== licH Probable 6-phospho-beta-glucosidase in Bacillus subtilis [P46320] ==

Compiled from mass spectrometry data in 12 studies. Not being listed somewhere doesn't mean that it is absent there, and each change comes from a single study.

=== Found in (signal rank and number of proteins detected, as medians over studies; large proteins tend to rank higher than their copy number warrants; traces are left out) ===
- spores and germinating cells — rank 240 of 1500 (1 study)
- cultured cells — rank 340 of 1700 (8 studies, middle half 200 to 740)
- spores — rank 480 of 1800 (1 study)
- pellicle biofilm — rank 1000 of 2500 (1 study)

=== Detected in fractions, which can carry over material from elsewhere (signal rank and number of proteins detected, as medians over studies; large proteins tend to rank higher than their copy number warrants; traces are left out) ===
- cultured cells, soluble fraction — rank 170 of 1700 (1 study)
- cultured cells, cytosol — rank 180 of 800 (1 study)

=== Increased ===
- Bacillus subtilis cells grown in LB to mid-exponential phase; rosA deletion vs wild type: 1.8-fold (n=3)
- Bacillus subtilis PY79 cells with stop codons in rsbRA and rsbS and deletion of other stressosome components vs Bacillus subtilis PY79 wild-type cells; rsbRA and rsbS stop codons with other stressosome component deletions vs wild type, untreated: 3.2-fold (n=3)
- Bacillus subtilis 168 cells grown in LB; transition phase vs late exponential phase, wild type: 8.7-fold (n=4)
- Bacillus subtilis 168 cells grown in LB; transition phase vs late exponential phase, ymcA deletion: 1.5-fold (n=4)
- Bacillus subtilis 168 cells grown in LB; transition phase vs late exponential phase, (p)ppGpp0 mutant: 2-fold (n=4)
- Bacillus subtilis 168 cells grown in LB; transition phase vs late exponential phase, (p)ppGpp0 ymcA double mutant: 5.3-fold (n=4)
- Bacillus subtilis 168 cells grown in LB; ymcA deletion vs wild type, late exponential phase: 6-fold (n=4)
- pellicle biofilm of Bacillus subtilis NCIB 3610; 32 h vs 8 h of biofilm growth: 2.1-fold (n=3)

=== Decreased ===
- Bacillus subtilis PY79 wild-type cells; 3% ethanol (60 min) vs untreated: 2.2-fold (n=3)
- Bacillus subtilis PY79 cells with clean deletion of rsbRA-rsbS and all other stressosome components; 3% ethanol (60 min) vs untreated, in stressosome deletion strain: 2-fold (n=3)
- Bacillus subtilis PY79 cells with stop codons in rsbRA and rsbS and deletion of other stressosome components; 3% ethanol (60 min) vs untreated, in rsbRA/rsbS stop-codon strain: 3.5-fold (n=3)